**Homo sapiens E2F7 Transcription factor E2F7**

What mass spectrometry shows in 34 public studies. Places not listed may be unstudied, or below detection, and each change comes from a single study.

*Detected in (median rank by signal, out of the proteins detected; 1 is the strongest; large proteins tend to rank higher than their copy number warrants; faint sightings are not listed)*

- prostate cancer cells — rank 3200 of 9600 (1 study)
- SH-SY5Y cells — rank 3800 of 7900 (2 studies, 3600 to 4100)
- lymphoma cell lines — rank 4400 of 9100 (1 study)
- Mast97 cells — rank 4800 of 8700 (1 study)
- KCNR cells — rank 5100 of 8700 (1 study)
- MAST109 cells — rank 5200 of 8700 (1 study)
- Jurkat cells — rank 5200 of 7700 (1 study)
- HT-1080 cells — rank 5900 of 8900 (1 study)

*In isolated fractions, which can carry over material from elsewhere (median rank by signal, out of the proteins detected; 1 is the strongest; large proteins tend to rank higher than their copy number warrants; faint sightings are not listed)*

- T47D cells, mitochondria — rank 580 of 2100 (1 study)

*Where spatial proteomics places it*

- nucleus — NCI-H1975 cells, NCI-H2009 cells
- nucleosol — NCI-H322 cells

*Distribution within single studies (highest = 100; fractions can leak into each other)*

- CAL-51 cells 100, SUM149PT cells 90, HCC1143 cells 86, MDA-MB-157 cells 84, down to HCC1419 cells 44
- HAL-01 cells 100, Jurkat cells 97, MHH-CALL-3 cells 90, CCRF-CEM cells 85, down to BE-13 cells 29
- fractions of neural stem cells: cytosol 100, whole 84, nucleus 22

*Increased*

- human A375 melanoma cells | riboflavin-deficient vs 1 µM riboflavin medium, 96 h | 1.7x (n=5)
- cultured human cells (FamC set) | Torin plus CK2 inhibitor vs Torin alone | 1.4x (n=4)
- human HEK293 cells | AOX expression in COX6B1 knockout vs COX6B1 knockout | 1.8x (n=3)
- human IMR90 lung fibroblasts | 8 uM Bortezomib (4 h) vs untreated, proliferative cells | 2.5x (n=4)
- H9 human embryonic stem cells differentiating into induced neurons by NGN2 induction | day 1 vs day 0 of neuronal differentiation | 2.3x (n=2)
- H9 human embryonic stem cells differentiating into induced neurons by NGN2 induction | day 2 vs day 0 of neuronal differentiation | 2.5x (n=2)
- H9 human embryonic stem cells differentiating into induced neurons by NGN2 induction | day 4 vs day 0 of neuronal differentiation | 2.1x (n=2)
- H9 human embryonic stem cells differentiating into induced neurons by NGN2 induction | day 6 vs day 0 of neuronal differentiation | 2x (n=2)
- human induced pluripotent stem cells 201B7 vs human dermal fibroblasts HDF1388 in culture | iPSC 201B7 vs parental dermal fibroblasts | quantified only in iPSC (n=3)
- human OCI-Ly8 diffuse large B cell lymphoma cells | EZH2 inhibitor vs DMSO | 1.6x (n=4)
- human PaTu-8902 pancreatic cancer cells | 500 nM brequinar (24 h) vs DMSO | 1.5x (n=3)
- human PaTu-8902 pancreatic cancer cells | 5 uM brequinar (24 h) vs DMSO | 2.1x (n=3)

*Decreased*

- human A375 melanoma cells | riboflavin-deficient vs 1 µM riboflavin medium, 144 h | 1.8x (n=5)
- human A431 epidermoid carcinoma cells | gefitinib (24 h) vs untreated, both with control siRNA | 1.4x (n=3)
- human A431 epidermoid carcinoma cells | gefitinib (48 h) vs untreated, both with control siRNA | 2.3x (n=3)
- human A431 epidermoid carcinoma cells | gefitinib (48 h) vs untreated, both with BCL6 siRNA | 1.5x (n=3)
- human HEK293T cells | chronic heat stress 39 °C for 1 day vs 37 °C, Hsp90α knockout | 1.6x (n=3)
- proliferative early-passage human IMR90 lung fibroblasts | DMAG-17 (3 days) vs untreated | quantified only in untreated (n=3)
- proliferative early-passage human IMR90 lung fibroblasts | serum starvation (0.01% FBS, 1 day) vs complete medium | quantified only in untreated (n=3)
- human MM.1S multiple myeloma cells | palbociclib (24 h) vs DMSO | 2.5x (n=2)
- human MM.1S multiple myeloma cells | YKL-06-102 (24 h) vs DMSO | 1.7x (n=2)
- human NCI-H1944 lung adenocarcinoma cells | IFN-γ (48 h) vs no IFN-γ, both with PTP4A1 siRNA | 1.8x (n=3)

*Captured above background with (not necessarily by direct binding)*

- co-immunoprecipitates from transfected human cells | IL-23alpha co-IP vs empty vector, both UV-irradiated | 2.7x (n=3)
- biotinylated DNA pull-downs from nuclear extracts of human glioblastoma stem cells | IQGAP3 promoter region 1 DNA pull-down vs control pull-down | 6.3x (n=2)
- biotinylated DNA pull-downs from nuclear extracts of human glioblastoma stem cells | IQGAP3 promoter region 2 DNA pull-down vs control pull-down | 9.2x (n=2)
- streptavidin pull-downs from human HEK293T cells transiently expressing BirA* fusion proteins | BirA*-PHF21A pull-down vs BirA*-NLS | quantified only in PHF21A bait (n=3)
- anti-GFP pull-downs from human HEK293T cells transiently expressing GFP-fusion proteins | GFP-TRIB3 pull-down vs GFP alone | 21x (n=3)
- anti-GFP pull-downs from human HEK293T cells transiently expressing GFP-fusion proteins | GFP-TRIB3 N-terminal deletion pull-down vs GFP alone | 34x (n=3)
- anti-GFP pull-downs from human HEK293T cells transiently expressing GFP-fusion proteins | GFP-TRIB3 C-terminal deletion pull-down vs GFP alone | 29x (n=3)
- streptavidin pull-downs of biotinylated proteins from human HEK293T cells expressing BioID-Myc constructs | BioID-Myc-EYA4 pull-down vs BioID-Myc alone | 3.2x (n=4)
- streptavidin pull-downs of biotinylated proteins from human HEK293T cells expressing miniTurbo fusions | MAFG miniTurbo pull-down (DMSO) vs NLS-miniTurbo control | quantified only in MAFG DMSO (n=2)

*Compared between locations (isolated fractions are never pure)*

- human neural stem cells | nucleus vs whole cell input | 3.5x lower (n=4)
- human neural stem cells | nucleus vs cytosol | 4.4x lower (n=4)

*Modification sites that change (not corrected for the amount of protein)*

- S410 phosphorylation (Q96AV8): human RPE-1 retinal pigment epithelial cells | DYRK1A(WT)-SFB overexpression vs parental | 4.4x lower (n=4)
- S410 phosphorylation (Q96AV8): human RPE-1 retinal pigment epithelial cells | kinase-dead DYRK1A(K188R)-SFB vs wild-type DYRK1A-SFB overexpression | 3.5x higher (n=4)
- S825 phosphorylation (Q96AV8): human BT-474 cells | 10% serum (10 min) vs untreated | 10x lower (n=4)
- S825 phosphorylation (Q96AV8): human RPE1 epithelial cells | DYRK1B-SFB overexpression (doxycycline, 36 h) vs DYRK1B control line | 2.4x higher (n=2)
- S840 phosphorylation (Q96AV8): human DLD-1 cells | 10% serum (10 min) vs untreated | 2.5x higher (n=4)
- S856 phosphorylation (Q96AV8): human PANC-1 pancreatic carcinoma cells | vvDD-IL2 vaccinia virus infection vs mock | 1.8x lower (n=4)
- S95 phosphorylation (Q96AV8): human HaCaT cells | 10% serum (10 min) vs untreated | 1.9x lower (n=4)
- S95 phosphorylation (Q96AV8): human SU-DHL-4 cells | additional 10% serum (10 min) vs untreated | 4.5x lower (n=4)
- T61 phosphorylation (Q96AV8): human PANC-1 pancreatic carcinoma cells | vvDD-IL2 vaccinia virus infection vs mock | 2.6x lower (n=4)
- T61 and/or T68 phosphorylation (Q96AV8): human A549 cells | HBSS starvation (1 h) vs fed DMEM | 3.8x lower (n=6)